Protein content of the post-mortem human neural retina, chymotrypsin digest (1 to 405 of 811)

Neural retinas were dissected post mortem from the eyes of donors without visual impairment. The lens, iris and vitreous were removed and the retina was separated from the retinal pigment epithelium and sclera. Whole-tissue protein extracts were digested with chymotrypsin, one of three enzymes used to widen sequence coverage, as part of a proteogenomic atlas that matched peptides against novel transcript isoforms found by long-read RNA sequencing.

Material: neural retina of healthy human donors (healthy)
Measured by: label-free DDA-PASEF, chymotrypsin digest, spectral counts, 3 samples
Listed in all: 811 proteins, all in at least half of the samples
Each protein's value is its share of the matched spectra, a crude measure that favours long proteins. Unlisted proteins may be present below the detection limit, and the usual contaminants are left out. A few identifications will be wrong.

Glyceraldehyde-3-phosphate dehydrogenase (GAPDH): 22000 ppm
Creatine kinase B-type (CKB): 21000 ppm
Alpha-enolase (ENO1): 20000 ppm
Vimentin (VIM): 19000 ppm
S-arrestin (SAG): 17000 ppm
Tubulin beta-4B chain (TUBB4B): 14000 ppm
Carbonic anhydrase 2 (CA2): 13000 ppm
Microtubule-associated protein 1B (MAP1B): 13000 ppm
ATP synthase F(1) complex subunit beta, mitochondrial (ATP5F1B): 13000 ppm
Heterogeneous nuclear ribonucleoproteins A2/B1 (HNRNPA2B1): 12000 ppm
Tubulin alpha-1B chain (TUBA1B): 11000 ppm
Triosephosphate isomerase (TPI1): 8700 ppm
Glial fibrillary acidic protein (GFAP): 8400 ppm
Gamma-enolase (ENO2): 8300 ppm
Hemoglobin subunit alpha (HBA1): 7900 ppm
Hemoglobin subunit beta (HBB): 7500 ppm
Microtubule-associated protein 2 (MAP2): 7300 ppm
Interphotoreceptor matrix proteoglycan 2 (IMPG2): 6800 ppm
A-kinase anchor protein 12 (AKAP12): 5900 ppm
Recoverin (RCVRN): 5900 ppm
Dihydropyrimidinase-related protein 2 (DPYSL2): 5800 ppm
Retinaldehyde-binding protein 1 (RLBP1): 5400 ppm
Phosphatidylethanolamine-binding protein 1 (PEBP1): 5400 ppm
Transaldolase (TALDO1): 5300 ppm
Protein SET (SET): 5100 ppm
Reticulon-4 (RTN4): 5000 ppm
Interphotoreceptor matrix proteoglycan 1 (IMPG1): 5000 ppm
Reticulocalbin-1 (RCN1): 5000 ppm
ATP synthase F(1) complex subunit alpha, mitochondrial (ATP5F1A): 4800 ppm
Parkinson disease protein 7 (PARK7): 4800 ppm
Pyruvate kinase PKM (PKM): 4600 ppm
Lactoylglutathione lyase (GLO1): 4600 ppm
Actin, cytoplasmic 1 (ACTB): 4500 ppm
Alpha-internexin (INA): 4500 ppm
Guanine nucleotide-binding protein G(T) subunit gamma-T1 (GNGT1): 4400 ppm
Alpha-crystallin B chain (CRYAB): 4300 ppm
Nucleolin (NCL): 4300 ppm
Lamin-B2 (LMNB2): 4300 ppm
Ketimine reductase mu-crystallin (CRYM): 4200 ppm
Guanine nucleotide-binding protein G(I)/G(S)/G(T) subunit beta-1 (GNB1): 4200 ppm
Phosphoglycerate kinase 1 (PGK1): 4100 ppm
Non-selective voltage-gated ion channel VDAC1 (VDAC1): 4100 ppm
Heat shock cognate 71 kDa protein (HSPA8): 4100 ppm
Calreticulin (CALR): 3900 ppm
Spectrin alpha chain, non-erythrocytic 1 (SPTAN1): 3900 ppm
Heat shock protein HSP 90-alpha (HSP90AA1): 3800 ppm
Dihydropyrimidinase-related protein 3 (DPYSL3): 3700 ppm
Superoxide dismutase [Cu-Zn] (SOD1): 3700 ppm
Phosphoglycerate mutase 1 (PGAM1): 3700 ppm
Heterogeneous nuclear ribonucleoprotein K (HNRNPK): 3700 ppm
Protein disulfide-isomerase A3 (PDIA3): 3600 ppm
Retinol-binding protein 3 (RBP3): 3600 ppm
14-3-3 protein beta/alpha (YWHAB): 3600 ppm
Glutathione S-transferase P (GSTP1): 3600 ppm
RNA-binding protein FUS (FUS): 3500 ppm
Fructose-bisphosphate aldolase C (ALDOC): 3500 ppm
Histone H2B type 1-D (H2BC5): 3500 ppm
Microtubule-associated protein 4 (MAP4): 3500 ppm
Gelsolin (GSN): 3300 ppm
Heterogeneous nuclear ribonucleoprotein H3 (HNRNPH3): 3300 ppm
High mobility group protein B1 (HMGB1): 3300 ppm
RNA-binding motif protein, X chromosome (RBMX): 3300 ppm
Retinoschisin (RS1): 3200 ppm
Glutamine synthetase (GLUL): 3200 ppm
Peroxiredoxin-2 (PRDX2): 3200 ppm
Elongation factor 1-alpha 1 (EEF1A1): 3100 ppm
Peroxiredoxin-1 (PRDX1): 3100 ppm
Peptidyl-prolyl cis-trans isomerase A (PPIA): 3100 ppm
Dihydropteridine reductase (QDPR): 3000 ppm
Cytosolic non-specific dipeptidase (CNDP2): 2900 ppm
Acidic leucine-rich nuclear phosphoprotein 32 family member A (ANP32A): 2900 ppm
UV excision repair protein RAD23 homolog B (RAD23B): 2800 ppm
Fructose-bisphosphate aldolase A (ALDOA): 2800 ppm
Clathrin coat assembly protein AP180 (SNAP91): 2800 ppm
Glucose-6-phosphate isomerase (GPI): 2800 ppm
Heat shock protein beta-6 (HSPB6): 2800 ppm
Neurofilament light polypeptide (NEFL): 2700 ppm
Nucleophosmin (NPM1): 2700 ppm
Serine/arginine-rich splicing factor 3 (SRSF3): 2700 ppm
GTP-binding nuclear protein Ran (RAN): 2700 ppm
Dihydropyrimidinase-related protein 1 (CRMP1): 2700 ppm
Cofilin-1 (CFL1): 2600 ppm
Annexin A5 (ANXA5): 2600 ppm
Cell adhesion molecule 2 (CADM2): 2500 ppm
Band 4.1-like protein 2 (EPB41L2): 2500 ppm
Malate dehydrogenase, cytoplasmic (MDH1): 2500 ppm
Guanylate kinase (GUK1): 2500 ppm
L-lactate dehydrogenase A chain (LDHA): 2500 ppm
Protein kinase C and casein kinase substrate in neurons protein 1 (PACSIN1): 2400 ppm
Inorganic pyrophosphatase (PPA1): 2400 ppm
Glucosidase 2 subunit beta (PRKCSH): 2400 ppm
Endoplasmic reticulum chaperone BiP (HSPA5): 2400 ppm
Heterogeneous nuclear ribonucleoprotein D-like (HNRNPDL): 2300 ppm
N(G),N(G)-dimethylarginine dimethylaminohydrolase 1 (DDAH1): 2300 ppm
Cathepsin D (CTSD): 2300 ppm
Heat shock protein beta-1 (HSPB1): 2300 ppm
Far upstream element-binding protein 1 (FUBP1): 2200 ppm
Transthyretin (TTR): 2200 ppm
Protein TFG (TFG): 2200 ppm
Microtubule-associated protein 1A (MAP1A): 2200 ppm
Synaptic vesicle membrane protein VAT-1 homolog-like (VAT1L): 2200 ppm
Neural cell adhesion molecule 1 (NCAM1): 2200 ppm
Heterogeneous nuclear ribonucleoprotein A1 (HNRNPA1): 2200 ppm
Ubiquitin-conjugating enzyme E2 N (UBE2N): 2100 ppm
Heterogeneous nuclear ribonucleoprotein D0 (HNRNPD): 2100 ppm
Astrocytic phosphoprotein PEA-15 (PEA15): 2100 ppm
Non-POU domain-containing octamer-binding protein (NONO): 2100 ppm
Serine/arginine-rich splicing factor 7 (SRSF7): 2100 ppm
Polypyrimidine tract-binding protein 2 (PTBP2): 2000 ppm
Calmodulin-1 (CALM1): 2000 ppm
Synemin (SYNM): 2000 ppm
14-3-3 protein epsilon (YWHAE): 2000 ppm
Cellular retinoic acid-binding protein 1 (CRABP1): 2000 ppm
Nucleobindin-1 (NUCB1): 2000 ppm
Transcriptional activator protein Pur-alpha (PURA): 2000 ppm
Reticulocalbin-2 (RCN2): 1900 ppm
Transketolase (TKT): 1900 ppm
Aspartate aminotransferase, cytoplasmic (GOT1): 1900 ppm
Nucleoside diphosphate kinase A (NME1): 1800 ppm
Spectrin beta chain, non-erythrocytic 1 (SPTBN1): 1800 ppm
Complement component 1 Q subcomponent-binding protein, mitochondrial (C1QBP): 1800 ppm
Beta-synuclein (SNCB): 1800 ppm
Heterogeneous nuclear ribonucleoproteins C1/C2 (HNRNPC): 1800 ppm
ATP synthase peripheral stalk subunit F6, mitochondrial (ATP5PF): 1800 ppm
ATP synthase peripheral stalk subunit d, mitochondrial (ATP5PD): 1800 ppm
Microtubule-associated protein 6 (MAP6): 1800 ppm
Phosducin (PDC): 1800 ppm
Cell adhesion molecule 1 (CADM1): 1800 ppm
Cdc42 effector protein 4 (CDC42EP4): 1700 ppm
DnaJ homolog subfamily C member 8 (DNAJC8): 1700 ppm
T-complex protein 1 subunit beta (CCT2): 1700 ppm
ATP synthase F(1) complex subunit delta, mitochondrial (ATP5F1D): 1700 ppm
Clathrin light chain B (CLTB): 1700 ppm
Serotransferrin (TF): 1700 ppm, found in 2 of 3
Histone H2A type 2-A (H2AC18): 1700 ppm
Superoxide dismutase [Mn], mitochondrial (SOD2): 1700 ppm
Macrophage migration inhibitory factor (MIF): 1700 ppm
Ubiquitin-associated protein 2-like (UBAP2L): 1700 ppm
RNA-binding protein EWS (EWSR1): 1700 ppm
Tubulin beta-2A chain (TUBB2A): 1700 ppm
Peroxiredoxin-6 (PRDX6): 1700 ppm
Neurofilament medium polypeptide (NEFM): 1700 ppm
L-lactate dehydrogenase B chain (LDHB): 1600 ppm
Heterogeneous nuclear ribonucleoprotein A3 (HNRNPA3): 1600 ppm
Serine/arginine-rich splicing factor 1 (SRSF1): 1600 ppm
Basigin (BSG): 1600 ppm
Acyl-CoA-binding protein (DBI): 1600 ppm
Heterogeneous nuclear ribonucleoprotein H (HNRNPH1): 1600 ppm
Clathrin light chain A (CLTA): 1600 ppm
Prohibitin 1 (PHB1): 1600 ppm
Dynactin subunit 2 (DCTN2): 1600 ppm
Heterogeneous nuclear ribonucleoprotein A0 (HNRNPA0): 1500 ppm
Stathmin (STMN1): 1500 ppm
U6 snRNA-associated Sm-like protein LSm8 (LSM8): 1500 ppm
Small ribosomal subunit protein uS2 (RPSA): 1500 ppm
Malate dehydrogenase, mitochondrial (MDH2): 1500 ppm
Microtubule-associated protein RP/EB family member 3 (MAPRE3): 1500 ppm
Myotrophin (MTPN): 1500 ppm
Aldo-keto reductase family 1 member B1 (AKR1B1): 1500 ppm
Endoplasmin (HSP90B1): 1500 ppm
Heat shock 70 kDa protein 1A (HSPA1A): 1400 ppm
Hsc70-interacting protein (ST13): 1400 ppm
Lamin-B1 (LMNB1): 1400 ppm
Tubulin beta chain (TUBB): 1400 ppm
Cytochrome c oxidase subunit 5A, mitochondrial (COX5A): 1400 ppm
Transgelin-3 (TAGLN3): 1400 ppm
10 kDa heat shock protein, mitochondrial (HSPE1): 1400 ppm
Acyl carrier protein, mitochondrial (NDUFAB1): 1400 ppm
Poly(rC)-binding protein 2 (PCBP2): 1400 ppm
Glycogenin-1 (GYG1): 1400 ppm
Thymosin beta-4 (TMSB4X): 1400 ppm
Y-box-binding protein 1 (YBX1): 1400 ppm
Tropomyosin alpha-3 chain (TPM3): 1400 ppm
Septin-2 (SEPTIN2): 1400 ppm
Thioredoxin (TXN): 1400 ppm
Carbonic anhydrase 1 (CA1): 1400 ppm, found in 2 of 3
Splicing factor, proline- and glutamine-rich (SFPQ): 1400 ppm
Alpha-1-antitrypsin (SERPINA1): 1400 ppm
LIM and SH3 domain protein 1 (LASP1): 1400 ppm
Myosin regulatory light chain 12B (MYL12B): 1400 ppm
Calumenin (CALU): 1400 ppm
Bcl-2-associated transcription factor 1 (BCLAF1): 1300 ppm
Adenosine 5'-monophosphoramidase HINT1 (HINT1): 1300 ppm
Hepatoma-derived growth factor (HDGF): 1300 ppm
Poly(rC)-binding protein 1 (PCBP1): 1300 ppm
Cytochrome c oxidase subunit 6B1 (COX6B1): 1300 ppm
ADP-ribosylation factor 1 (ARF1): 1300 ppm
Ras GTPase-activating protein-binding protein 2 (G3BP2): 1300 ppm
Microtubule-associated protein tau (MAPT): 1300 ppm
Tropomyosin alpha-1 chain (TPM1): 1300 ppm
Annexin A6 (ANXA6): 1300 ppm
Rho GDP-dissociation inhibitor 1 (ARHGDIA): 1300 ppm
14-3-3 protein zeta/delta (YWHAZ): 1300 ppm
ELAV-like protein 1 (ELAVL1): 1300 ppm
Endoplasmic reticulum resident protein 29 (ERP29): 1300 ppm
Na(+)/H(+) exchange regulatory cofactor NHE-RF1 (NHERF1): 1300 ppm
Heme-binding protein 2 (HEBP2): 1300 ppm
Eukaryotic translation initiation factor 4B (EIF4B): 1300 ppm
Kinectin (KTN1): 1300 ppm
Src substrate cortactin (CTTN): 1200 ppm
Eukaryotic translation initiation factor 4H (EIF4H): 1200 ppm
Ubiquitin-like protein NEDD8 (NEDD8): 1200 ppm
NSFL1 cofactor p47 (NSFL1C): 1200 ppm
Heterogeneous nuclear ribonucleoprotein M (HNRNPM): 1200 ppm
Prelamin-A/C (LMNA): 1200 ppm
Heat shock 70 kDa protein 4 (HSPA4): 1200 ppm
Albumin (ALB): 1200 ppm, found in 2 of 3
NADH dehydrogenase [ubiquinone] 1 alpha subcomplex subunit 5 (NDUFA5): 1200 ppm
TATA-binding protein-associated factor 2N (TAF15): 1200 ppm
KH domain-containing, RNA-binding, signal transduction-associated protein 1 (KHDRBS1): 1200 ppm
High mobility group protein B2 (HMGB2): 1200 ppm
Vesicle-fusing ATPase (NSF): 1200 ppm
RNA-binding protein 8A (RBM8A): 1200 ppm
PDZ and LIM domain protein 1 (PDLIM1): 1100 ppm
Tubulin beta-3 chain (TUBB3): 1100 ppm
Heat shock protein HSP 90-beta (HSP90AB1): 1100 ppm
Complexin-3 (CPLX3): 1100 ppm
Elongation factor 1-beta (EEF1B2): 1100 ppm
Serine/arginine-rich splicing factor 6 (SRSF6): 1100 ppm
Ran-specific GTPase-activating protein (RANBP1): 1100 ppm
UV excision repair protein RAD23 homolog A (RAD23A): 1100 ppm
Serine/threonine-protein phosphatase 2A activator (PTPA): 1100 ppm
RNA-binding protein 14 (RBM14): 1100 ppm
Bcl-2-like protein 13 (BCL2L13): 1100 ppm
RNA transcription, translation and transport factor protein (RTRAF): 1100 ppm
Histone H1.4 (H1-4): 1100 ppm
Nucleosome assembly protein 1-like 1 (NAP1L1): 1100 ppm
Ubiquilin-2 (UBQLN2): 1100 ppm
Small acidic protein (SMAP): 1100 ppm
RNA-binding protein 3 (RBM3): 1100 ppm
Arf-GAP domain and FG repeat-containing protein 1 (AGFG1): 1100 ppm
Serine/arginine-rich splicing factor 2 (SRSF2): 1100 ppm
60 kDa heat shock protein, mitochondrial (HSPD1): 1100 ppm
Proteasome subunit alpha type-1 (PSMA1): 1100 ppm
Cold-inducible RNA-binding protein (CIRBP): 1100 ppm
Ferritin heavy chain (FTH1): 1100 ppm
Retinal rod rhodopsin-sensitive cGMP 3',5'-cyclic phosphodiesterase subunit gamma (PDE6G): 1100 ppm
Peroxiredoxin-5, mitochondrial (PRDX5): 1100 ppm
Galectin-1 (LGALS1): 1100 ppm
Adenylyl cyclase-associated protein 1 (CAP1): 1100 ppm
Fatty acid-binding protein, brain (FABP7): 1000 ppm
Cytochrome c oxidase subunit 4 isoform 1, mitochondrial (COX4I1): 1000 ppm
Peptidyl-prolyl cis-trans isomerase NIMA-interacting 1 (PIN1): 1000 ppm
Small nuclear ribonucleoprotein F (SNRPF): 1000 ppm
Moesin (MSN): 1000 ppm
Small ubiquitin-related modifier 3 (SUMO3): 1000 ppm
ATPase inhibitor, mitochondrial (ATP5IF1): 1000 ppm
S-formylglutathione hydrolase (ESD): 1000 ppm, found in 2 of 3
Secernin-1 (SCRN1): 1000 ppm
Clusterin (CLU): 1000 ppm
Microtubule-associated protein 1 light chain 3 beta 2 (MAP1LC3B2): 990 ppm
Hepatoma-derived growth factor-related protein 2 (HDGFL2): 990 ppm
Heterogeneous nuclear ribonucleoprotein U (HNRNPU): 990 ppm
4-trimethylaminobutyraldehyde dehydrogenase (ALDH9A1): 990 ppm
Actin-binding LIM protein 1 (ABLIM1): 980 ppm
Adapter molecule crk (CRK): 980 ppm
ATP synthase F(1) complex subunit gamma, mitochondrial (ATP5F1C): 980 ppm
Cytochrome b-c1 complex subunit 2, mitochondrial (UQCRC2): 980 ppm
Glutathione S-transferase Mu 2 (GSTM2): 980 ppm
Telomeric repeat-binding factor 2-interacting protein 1 (TERF2IP): 980 ppm
X-ray repair cross-complementing protein 5 (XRCC5): 980 ppm
Transitional endoplasmic reticulum ATPase (VCP): 980 ppm
Nucleosome assembly protein 1-like 4 (NAP1L4): 980 ppm
Adenylate kinase isoenzyme 1 (AK1): 970 ppm
Proteasome subunit alpha type-7 (PSMA7): 970 ppm
ATP synthase peripheral stalk subunit OSCP, mitochondrial (ATP5PO): 970 ppm
Matrin-3 (MATR3): 970 ppm
Band 4.1-like protein 1 (EPB41L1): 970 ppm
Sorcin (SRI): 970 ppm
Heterogeneous nuclear ribonucleoprotein L (HNRNPL): 970 ppm
Clathrin heavy chain 1 (CLTC): 960 ppm
Proteasome subunit alpha type-5 (PSMA5): 950 ppm
Syntaxin-1B (STX1B): 950 ppm
Elongation factor 1-delta (EEF1D): 940 ppm
Aspartate aminotransferase, mitochondrial (GOT2): 940 ppm
Thyroid hormone receptor-associated protein 3 (THRAP3): 940 ppm
14-3-3 protein gamma (YWHAG): 940 ppm
Phosphopentomutase (PGM2): 920 ppm, found in 2 of 3
Calnexin (CANX): 910 ppm
Ubiquitin-ribosomal protein eS31 fusion protein (RPS27A): 910 ppm
Proteasome subunit beta type-6 (PSMB6): 910 ppm
Parathymosin (PTMS): 910 ppm
V-type proton ATPase subunit F (ATP6V1F): 910 ppm
Large ribosomal subunit protein uL4 (RPL4): 900 ppm
Lupus La protein (SSB): 900 ppm
Alpha-1-acid glycoprotein 1 (ORM1): 890 ppm, found in 2 of 3
WD repeat-containing protein 1 (WDR1): 880 ppm
U1 small nuclear ribonucleoprotein 70 kDa (SNRNP70): 880 ppm
Platelet-activating factor acetylhydrolase IB subunit alpha2 (PAFAH1B2): 880 ppm
Soluble lamin-associated protein of 75 kDa (FAM169A): 870 ppm
T-complex protein 1 subunit zeta (CCT6A): 860 ppm
2-iminobutanoate/2-iminopropanoate deaminase (RIDA): 860 ppm
Tropomodulin-2 (TMOD2): 850 ppm
ADP-ribosylation factor-like protein 3 (ARL3): 850 ppm
Serine/arginine-rich splicing factor 9 (SRSF9): 850 ppm
Calponin-3 (CNN3): 840 ppm
Histone H4 (H4C1): 840 ppm
Tumor protein D52 (TPD52): 830 ppm
Caprin-1 (CAPRIN1): 830 ppm
Arrestin-C (ARR3): 830 ppm
Heterogeneous nuclear ribonucleoprotein A/B (HNRNPAB): 820 ppm
Guanine nucleotide-binding protein G(I)/G(S)/G(O) subunit gamma-T2 (GNGT2): 820 ppm
Protein NDRG1 (NDRG1): 820 ppm, found in 2 of 3
Pterin-4-alpha-carbinolamine dehydratase (PCBD1): 810 ppm
Histone H3.3 (H3-3A): 810 ppm
Calpain small subunit 1 (CAPNS1): 810 ppm
Rho GTPase-activating protein 1 (ARHGAP1): 810 ppm
Phenylalanine--tRNA ligase alpha subunit (FARSA): 810 ppm
Stress-induced-phosphoprotein 1 (STIP1): 800 ppm
Serine/arginine-rich splicing factor 10 (SRSF10): 800 ppm
Interleukin enhancer-binding factor 2 (ILF2): 800 ppm
V-type proton ATPase subunit B, brain isoform (ATP6V1B2): 800 ppm
Gamma-adducin (ADD3): 790 ppm
Charged multivesicular body protein 4b (CHMP4B): 790 ppm
GTP-binding protein Rheb (RHEB): 790 ppm
D-dopachrome decarboxylase (DDT): 780 ppm
Paralemmin-1 (PALM): 770 ppm
Band 4.1-like protein 3 (EPB41L3): 770 ppm
RNA-binding protein Musashi homolog 1 (MSI1): 770 ppm
Disks large homolog 4 (DLG4): 750 ppm
Nascent polypeptide-associated complex subunit alpha, muscle-specific form (NACA): 750 ppm
Dynein light chain 2, cytoplasmic (DYNLL2): 750 ppm
Epsin-1 (EPN1): 750 ppm
Guanine nucleotide-binding protein G(I)/G(S)/G(T) subunit beta-3 (GNB3): 750 ppm, found in 2 of 3
Mitogen-activated protein kinase 1 (MAPK1): 750 ppm, found in 2 of 3
Alpha-2-macroglobulin receptor-associated protein (LRPAP1): 740 ppm
MAPK-interacting and spindle-stabilizing protein-like (MAPK1IP1L): 740 ppm
Acidic leucine-rich nuclear phosphoprotein 32 family member E (ANP32E): 740 ppm
Enhancer of rudimentary homolog (ERH): 740 ppm
Serine/arginine-rich splicing factor 5 (SRSF5): 730 ppm
Large ribosomal subunit protein P1 (RPLP1): 730 ppm
Alpha-synuclein (SNCA): 730 ppm
Guanine nucleotide-binding protein G(t) subunit alpha-1 (GNAT1): 730 ppm
Zinc finger protein 385A (ZNF385A): 730 ppm
Heterogeneous nuclear ribonucleoprotein U-like protein 1 (HNRNPUL1): 730 ppm
Aryl-hydrocarbon-interacting protein-like 1 (AIPL1): 720 ppm
RNA-binding protein Raly (RALY): 710 ppm
F-actin-capping protein subunit alpha-2 (CAPZA2): 700 ppm
Synaptosomal-associated protein 25 (SNAP25): 700 ppm
Small ribosomal subunit protein eS7 (RPS7): 700 ppm
Non-selective voltage-gated ion channel VDAC2 (VDAC2): 700 ppm
Protein-L-isoaspartate(D-aspartate) O-methyltransferase (PCMT1): 700 ppm
Fumarate hydratase, mitochondrial (FH): 690 ppm
Peptidyl-prolyl cis-trans isomerase B (PPIB): 690 ppm
Ubiquilin-1 (UBQLN1): 690 ppm
Paraspeckle component 1 (PSPC1): 690 ppm
Pyridoxal kinase (PDXK): 680 ppm
Rab GDP dissociation inhibitor alpha (GDI1): 680 ppm
Ras-related protein Rab-11B (RAB11B): 680 ppm
Transcriptional regulator protein Pur-beta (PURB): 680 ppm
Syntaxin-3 (STX3): 680 ppm
Fascin (FSCN1): 680 ppm, found in 2 of 3
Cysteine and glycine-rich protein 1 (CSRP1): 670 ppm
Chromobox protein homolog 1 (CBX1): 670 ppm
cAMP-dependent protein kinase type II-alpha regulatory subunit (PRKAR2A): 670 ppm
F-actin-capping protein subunit alpha-1 (CAPZA1): 670 ppm, found in 2 of 3
Protein CDV3 homolog (CDV3): 660 ppm
Histone H1.10 (H1-10): 660 ppm
Cysteine and glycine-rich protein 2 (CSRP2): 660 ppm
Transgelin-2 (TAGLN2): 660 ppm
Dihydropyrimidinase-related protein 5 (DPYSL5): 660 ppm
Caldesmon (CALD1): 660 ppm
26S proteasome regulatory subunit 8 (PSMC5): 660 ppm
Adapter SH3BGRL (SH3BGRL): 650 ppm
Glycogen phosphorylase, liver form (PYGL): 650 ppm
Acyl-CoA-binding domain-containing protein 7 (ACBD7): 650 ppm
Eukaryotic initiation factor 4A-II (EIF4A2): 650 ppm
Small ribosomal subunit protein eS12 (RPS12): 640 ppm
TSC22 domain family protein 1 (TSC22D1): 630 ppm
NADH dehydrogenase [ubiquinone] 1 alpha subcomplex subunit 6 (NDUFA6): 630 ppm
Non-selective voltage-gated ion channel VDAC3 (VDAC3): 630 ppm
Transcription factor A, mitochondrial (TFAM): 630 ppm
Crk-like protein (CRKL): 620 ppm
Peptidyl-prolyl cis-trans isomerase-like 1 (PPIL1): 620 ppm
Interleukin enhancer-binding factor 3 (ILF3): 620 ppm
Proteasomal ubiquitin receptor ADRM1 (ADRM1): 620 ppm
Protein disulfide-isomerase A4 (PDIA4): 620 ppm
T-complex protein 1 subunit alpha (TCP1): 610 ppm
Proteasome subunit alpha type-2 (PSMA2): 610 ppm
Elongin-B (ELOB): 610 ppm
Synaptotagmin-1 (SYT1): 610 ppm
Aconitate hydratase, mitochondrial (ACO2): 610 ppm
14-3-3 protein theta (YWHAQ): 610 ppm
Growth factor receptor-bound protein 2 (GRB2): 610 ppm, found in 2 of 3
Small ribosomal subunit protein uS19 (RPS15): 610 ppm
Purkinje cell protein 2 homolog (PCP2): 600 ppm
Syntaxin-binding protein 1 (STXBP1): 600 ppm
Cytochrome b-c1 complex subunit 7 (UQCRB): 600 ppm
Zinc finger Ran-binding domain-containing protein 2 (ZRANB2): 600 ppm
Glutamate dehydrogenase 1, mitochondrial (GLUD1): 600 ppm
26S proteasome non-ATPase regulatory subunit 7 (PSMD7): 590 ppm
Tubulin-specific chaperone A (TBCA): 590 ppm
Transcription elongation factor A protein 1 (TCEA1): 590 ppm
PEST proteolytic signal-containing nuclear protein (PCNP): 590 ppm
Transcription factor BTF3 homolog 4 (BTF3L4): 590 ppm
Prefoldin subunit 1 (PFDN1): 580 ppm
T-complex protein 1 subunit epsilon (CCT5): 580 ppm
Synaptic vesicle glycoprotein 2A (SV2A): 580 ppm
SWI/SNF-related matrix-associated actin-dependent regulator of chromatin subfamily E member 1 (SMARCE1): 580 ppm
ATP-dependent 6-phosphofructokinase, platelet type (PFKP): 580 ppm
Hemoglobin subunit delta (HBD): 580 ppm, found in 2 of 3
Glutathione synthetase (GSS): 570 ppm
Tubulin alpha-4A chain (TUBA4A): 570 ppm
Pigment epithelium-derived factor (SERPINF1): 560 ppm, found in 2 of 3
WW domain-binding protein 2 (WBP2): 560 ppm

Values are each protein's percentage share of the spectral counts in this digest, not absolute amounts. Rod phototransduction proteins (S-arrestin, recoverin, transducin gamma GNGT1) and the interphotoreceptor matrix proteoglycans IMPG1 and IMPG2 rank high, as do Müller glia markers such as vimentin, GFAP, RLBP1 and carbonic anhydrase 2. Glycolytic enzymes are prominent, in line with the retina's heavy reliance on glycolysis. Hemoglobin chains come from blood in the retinal vasculature and are not retinal products.